Title: peg (Protein pegasus) in Drosophila melanogaster [Q9VDG1]

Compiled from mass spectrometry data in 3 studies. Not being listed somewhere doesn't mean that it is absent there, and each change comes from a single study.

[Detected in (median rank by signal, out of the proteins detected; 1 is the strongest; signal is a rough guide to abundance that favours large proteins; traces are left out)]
- head — #2400 of 3800 (1 study)
- prepupa — #4000 of 6900 (1 study)

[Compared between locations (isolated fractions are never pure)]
- Drosophila melanogaster | jump muscle vs flight muscle | 1.9-fold higher (n=2)